# A0A0D9RM87 (AMP-binding domain-containing protein), Chlorocebus sabaeus

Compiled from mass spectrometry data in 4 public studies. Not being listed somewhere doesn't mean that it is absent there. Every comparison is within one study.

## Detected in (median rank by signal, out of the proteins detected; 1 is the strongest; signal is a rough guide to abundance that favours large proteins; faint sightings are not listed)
Vero E6 cells (Chlorocebus sabaeus with Severe acute respiratory syndrome coronavirus 2)	no. 800 of 4400 (3 studies, 710 to 2300)
COS-7 cells	no. 1200 of 7900 (1 study)
Vero E6 cells	no. 1600 of 5100 (2 studies, 890 to 2300)